**A0A3B3ISV5 (Leucine-rich repeat-containing protein 57), Homo sapiens**

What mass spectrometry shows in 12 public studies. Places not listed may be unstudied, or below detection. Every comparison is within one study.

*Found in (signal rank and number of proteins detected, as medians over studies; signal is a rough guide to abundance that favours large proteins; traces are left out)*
- white matter | #1700 of 6900 (1 study)
- LM2 cells | #1800 of 7400 (1 study)
- gingival fibroblasts (Homo sapiens with Human alphaherpesvirus 1) | #1900 of 5200 (1 study)
- A549-ACE2 cells (Homo sapiens with Severe acute respiratory syndrome coronavirus 2) | #2500 of 6300 (1 study)
- A549-ACE2 cells | #2800 of 6300 (1 study)
- AML cells | #3000 of 5700 (1 study)
- iPSC-derived astrocytes (Homo sapiens with JC polyomavirus) | #3600 of 7600 (1 study)
- GSC456 glioblastoma stem cells | #3700 of 7000 (1 study)
- pancreatic islets | #3000 of 4700 (1 study)
- K029A cells | #3600 of 6300 (1 study)
- T-ALL cells | #4000 of 7500 (1 study)
- HT-1080 cells | #4600 of 8900 (1 study)

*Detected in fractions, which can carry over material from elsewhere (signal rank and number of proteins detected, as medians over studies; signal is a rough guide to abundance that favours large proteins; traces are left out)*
- white matter, extracellular vesicles | #510 of 3500 (1 study)

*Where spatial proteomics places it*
- cytosol | SGBS adipocytes
- plasma membrane | SGBS preadipocytes

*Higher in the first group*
- human GSC456 glioblastoma stem cells | YRDC knockdown vs control knockdown, both in high threonine medium | 1.6-fold (n=4)

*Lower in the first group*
- human K029A melanoma cells | chronic BRAF-inhibitor resistant vs parental, both DMSO-treated | 1.5-fold (n=3)